**cysteine desulfurase (NCU04636), Neurospora crassa**

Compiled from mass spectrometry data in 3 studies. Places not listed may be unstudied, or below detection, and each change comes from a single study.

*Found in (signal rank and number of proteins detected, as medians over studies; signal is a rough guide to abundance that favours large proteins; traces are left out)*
- conidia	#420 of 3600 (1 study)
- mycelium	#720 of 3600 (1 study)
- cultured cells	#730 of 3200 (2 studies, 550 to 900)